Title: RACK1B – Small ribosomal subunit protein RACK1y in Oryza sativa

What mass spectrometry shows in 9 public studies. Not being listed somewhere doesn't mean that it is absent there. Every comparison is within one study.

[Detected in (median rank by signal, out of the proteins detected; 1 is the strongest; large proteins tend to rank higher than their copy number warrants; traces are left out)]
cultured cells [#440 of 1900 (1 study)]
leaf [#830 of 6200 (5 studies, 200 to 900)]
anther [#490 of 1700 (1 study)]
shoot (Oryza sativa with Rhizoctonia solani) [#890 of 4300 (1 study)]
shoot [#970 of 4300 (1 study)]
seedling [#1400 of 4200 (1 study)]
leaf (Oryza sativa with Magnaporthe oryzae) [#1200 of 2300 (1 study)]
seed [#2200 of 6000 (1 study)]

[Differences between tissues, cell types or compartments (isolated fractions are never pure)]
seed vs leaf — Oryza sativa — 3.1-fold lower (n=3)